== Sus scrofa EIF4A3 (Eukaryotic initiation factor 4A-III) ==

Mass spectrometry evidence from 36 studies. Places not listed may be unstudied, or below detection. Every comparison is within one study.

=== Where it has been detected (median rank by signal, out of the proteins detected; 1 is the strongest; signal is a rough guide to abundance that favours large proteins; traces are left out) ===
* peripheral blood mononuclear cells	#53 of 2800 (1 study)
* monocyte-derived macrophages	#83 of 170 (1 study)
* monocyte-derived macrophages (Sus scrofa with Suid alphaherpesvirus 1)	#98 of 200 (1 study)
* pancreatic ductal organoids	#630 of 8300 (1 study)
* pancreas	#580 of 6500 (2 studies, 160 to 1000)
* endometrium	#530 of 5100 (1 study)
* airway leukocytes	#420 of 2400 (1 study)
* granulosa cells	#560 of 3700 (2 studies, 320 to 800)
* WSL cells	#550 of 3300 (2 studies, 370 to 740)
* adenohypophysis	#520 of 2600 (1 study)
* bladder urothelium	#230 of 490 (1 study)
* lung lower lobe	#610 of 3200 (1 study)
* longissimus dorsi muscle	#800 of 5100 (1 study)
* monocyte-derived macrophages (Sus scrofa with African swine fever virus)	#230 of 420 (2 studies, 130 to 330)
* jejunum	#700 of 3500 (1 study)
* lung upper lobe	#690 of 2900 (1 study)
* liver	#960 of 5600 (1 study)
* cecum	#780 of 3500 (1 study)
* lung	#900 of 4600 (1 study)
* IPEC-J2 cells	#610 of 2000 (1 study)
* IPEC-J2 cells (Sus scrofa with Salmonella enterica)	#630 of 2100 (1 study)
* glomerulus	#530 of 1400 (1 study)
* lung	#950 of 4200 (2 studies, 500 to 1400)
* small intestine submucosa	#570 of 1300 (1 study)
* jejunum (Sus scrofa domesticus with Porcine epidemic diarrhea virus)	#570 of 1300 (1 study)
* proximal colon	#980 of 3500 (1 study)
* jejunum	#610 of 1300 (1 study)
* heart left ventricle	#1000 of 3500 (1 study)
* kidney	#990 of 3300 (1 study)
* muscle satellite cells	#890 of 2700 (1 study)
* distal colon	#1000 of 3200 (1 study)
* anterior pituitary cells	#1400 of 6400 (1 study)
* heart	#820 of 1700 (1 study)
* stomach pylorus	#1100 of 3000 (1 study)
* duodenum	#1200 of 3500 (1 study)
* left atrium	#1500 of 5200 (1 study)
* skeletal muscle (upper arm)	#830 of 1600 (1 study)
* skeletal muscle (thigh)	#910 of 1700 (1 study)
* ileum	#1300 of 3300 (1 study)
* stomach fundus	#1100 of 2400 (1 study)
* right ventricle	#1700 of 5000 (1 study)
* breast	#1100 of 2200 (1 study)
* artery	#1100 of 2100 (1 study)
* right atrium	#1700 of 5200 (1 study)
* left ventricle	#1800 of 5000 (1 study)
* skeletal muscle	#1200 of 2100 (3 studies, 850 to 1200)
* caudate nucleus	#2000 of 5100 (1 study)
* cerebral cortex	#2400 of 4600 (1 study)

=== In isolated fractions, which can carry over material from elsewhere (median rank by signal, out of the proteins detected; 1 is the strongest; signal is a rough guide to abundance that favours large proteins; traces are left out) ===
* artery, decellularized extracellular matrix	#710 of 2400 (1 study)

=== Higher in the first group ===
* postnatal day 28 vs adult, in liver microsomes of Göttingen minipigs: 1.5× (n=4)
* postnatal day 7 vs adult, in liver microsomes of Göttingen minipigs: 1.7× (n=4)
* postnatal day 3 vs adult, in liver microsomes of Göttingen minipigs: 2× (n=4)
* postnatal day 1 vs adult, in liver microsomes of Göttingen minipigs: 2× (n=4)
* gestational day 108 vs adult, in liver microsomes of Göttingen minipigs: 2.3× (n=4)
* DMD exon 52 deletion vs wild type, younger than 1 week, in skeletal muscle of domestic pigs: 1.6× (n=4)

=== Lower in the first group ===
* 6 months vs 0 months old, large-body Lijiang pigs, in longissimus dorsi muscle of large-body Lijiang pigs: 2.9× (n=3)
* 6 months vs 0 months old, small-body Lijiang pigs, in longissimus dorsi muscle of small-body Lijiang pigs: 1.9× (n=3)

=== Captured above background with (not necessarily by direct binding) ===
* CP204L-GFP pull-down vs GFP alone, both mock-infected, in GFP-trap pull-downs from wild boar lung WSL cells stably expressing GFP or CP204L-GFP: 2.8× (n=3)
* VPS39-GFP pull-down vs GFP alone, uninfected, in anti-GFP pull-downs from porcine WSL lung-derived cells expressing VPS39-GFP vs anti-GFP pull-downs from porcine WSL lung-derived cells expressing GFP: 5.2× (n=3)
* VPS39-GFP pull-down vs GFP alone, ASFV-infected, in anti-GFP pull-downs from porcine WSL lung-derived cells expressing VPS39-GFP vs anti-GFP pull-downs from porcine WSL lung-derived cells expressing GFP: 3.9× (n=4)